== Intracellular metabolites in human BT-474 breast cancer cells after 0.5 mM dimethylmalonate for 24 h ==

BT-474 is a HER2-positive breast cancer cell line. Here the cells were exposed for 24 h to dimethylmalonate, a membrane-permeable prodrug of malonate, and compared with vehicle-treated cells. Malonate is a classic competitive inhibitor of succinate dehydrogenase, which links the citric acid cycle to the respiratory chain.

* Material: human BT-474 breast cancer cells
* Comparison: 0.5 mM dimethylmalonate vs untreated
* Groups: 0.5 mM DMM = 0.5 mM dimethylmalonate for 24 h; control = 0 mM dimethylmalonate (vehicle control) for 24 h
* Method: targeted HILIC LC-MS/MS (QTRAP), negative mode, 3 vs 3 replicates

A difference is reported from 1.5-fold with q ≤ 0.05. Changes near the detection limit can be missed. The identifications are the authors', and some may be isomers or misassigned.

Of 74 compounds compared, 1 was higher and none lower in “0.5 mM DMM” than in “control”.

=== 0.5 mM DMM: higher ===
* Malonic acid: 11-fold, 3/3 agree

Malonate clearly accumulates at this dose, about elevenfold over vehicle-treated cells.